## PF3D7_1106000, RuvB-like helicase in Plasmodium falciparum

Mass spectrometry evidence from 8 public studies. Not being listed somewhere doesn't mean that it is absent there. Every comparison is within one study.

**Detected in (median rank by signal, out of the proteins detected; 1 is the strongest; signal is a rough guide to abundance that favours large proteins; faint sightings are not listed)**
gametocytes  rank 440 of 4300 (1 study)
asexual blood stage (Plasmodium falciparum with Homo sapiens)  rank 600 of 5900 (1 study)
cultured cells  rank 540 of 3800 (2 studies, 320 to 760)
cultured cells (Plasmodium falciparum with Homo sapiens)  rank 500 of 2500 (1 study)
stage V gametocytes  rank 720 of 2300 (1 study)

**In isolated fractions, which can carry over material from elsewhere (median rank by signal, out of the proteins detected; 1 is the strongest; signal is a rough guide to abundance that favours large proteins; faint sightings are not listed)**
gametocytes, 45-60% sucrose fraction  rank 350 of 1700 (1 study)

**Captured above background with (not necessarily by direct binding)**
PHD2-GFP pull-down vs control beads, in GFP-trap pull-downs from nuclear extract of mixed-stage asexual Plasmodium falciparum 3D7 parasites: 5.4-fold (n=4)
BDP1-GFP pull-down vs control beads, in GFP-trap pull-downs from nuclear extract of mixed-stage asexual Plasmodium falciparum 3D7 parasites: 4.1-fold (n=4)
PF3D7_0306100-GFP pull-down vs control beads, in GFP-trap pull-downs from nuclear extract of mixed-stage asexual Plasmodium falciparum 3D7 parasites: 4.1-fold (n=4)
PF3D7_1225200-GFP pull-down vs control beads, in GFP-trap pull-downs from nuclear extract of mixed-stage asexual Plasmodium falciparum 3D7 parasites: 5.1-fold (n=4)
PF3D7_1451200-GFP pull-down vs control beads, in GFP-trap pull-downs from nuclear extract of mixed-stage asexual Plasmodium falciparum 3D7 parasites: 2.7-fold (n=4)
PfSAMS-GFP-BirA pull-down vs wild-type NF54 control pull-down, in streptavidin pull-downs from schizont-stage Plasmodium falciparum NF54 parasites cultured in human erythrocytes: 5-fold (n=3)